## Proteins co-immunoprecipitated with human amyloid-beta 1-42 from C. elegans expressing it in body-wall muscle, compared with a wrmScarlet-only control strain

Human amyloid-beta 1-42, the aggregation-prone peptide that accumulates in Alzheimer's disease plaques, was expressed in the body-wall muscle of C. elegans, with a small fraction of the peptide carrying the red fluorescent protein wrmScarlet so its aggregation can be followed in living worms. Whole-worm lysates were immunoprecipitated with the 6E10 antibody against amyloid-beta. A strain expressing wrmScarlet without amyloid-beta went through the same pull-down as a control for proteins that bind the antibody, the beads or the fluorescent tag.

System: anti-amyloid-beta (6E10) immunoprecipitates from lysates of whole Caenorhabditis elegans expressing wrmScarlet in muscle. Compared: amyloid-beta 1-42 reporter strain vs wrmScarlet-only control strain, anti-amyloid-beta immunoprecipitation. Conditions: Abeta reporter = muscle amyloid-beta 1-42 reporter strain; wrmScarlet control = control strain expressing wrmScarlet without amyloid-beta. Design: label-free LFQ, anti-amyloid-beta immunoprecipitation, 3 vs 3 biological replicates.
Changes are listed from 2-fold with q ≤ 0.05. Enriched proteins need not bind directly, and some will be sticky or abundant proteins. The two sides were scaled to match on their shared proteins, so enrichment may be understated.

Of 1250 proteins tested, 5 were enriched.

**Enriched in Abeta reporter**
hsp-16.1 – Heat shock protein Hsp-16.1/Hsp-16.11; 32-fold, 3/3 agree, q=0.03
hsp-16.2 – Heat shock protein hsp-16.2; 24-fold, 3/3 agree, q=0.03
hsp-16.48 – Heat shock protein Hsp-16.48/Hsp-16.49; 21-fold, 3/3 agree, q=0.03
tpp-2 – Tripeptidyl-peptidase 2; 6.8-fold, 3/3 agree, q=0.03
gpdh-3 – Probable glycerol-3-phosphate dehydrogenase, mitochondrial; 3.5-fold, 3/3 agree, q=0.03

The strongest enrichment is in the HSP-16 family of small heat shock proteins (alpha-crystallin-domain chaperones), which are known to associate with amyloid-beta in worm models. These chaperones are also stress-inducible, so part of their enrichment may reflect higher levels in the amyloid-beta strain rather than binding alone. The peptide itself was not in the C. elegans search database and so is not quantified. The three replicates per strain appear to be repeat pull-downs from a single lysate, so they reflect technical rather than biological variation.